## Streptomyces albus SSHG_04290 (ATP-binding protein)

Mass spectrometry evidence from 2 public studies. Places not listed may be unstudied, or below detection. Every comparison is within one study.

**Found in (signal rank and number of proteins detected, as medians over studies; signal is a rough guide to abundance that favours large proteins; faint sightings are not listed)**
- cultured cells  no. 340 of 1800 (2 studies, 260 to 420)

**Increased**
- Streptomyces albus cultures grown in test tubes for 1 day; 1 copy of CYP119 vs control strain without CYP119: 1.6× (n=6)
- Streptomyces albus cultures grown in test tubes for 1 day; 3 copies of CYP119 vs control strain without CYP119: 1.5× (n=6)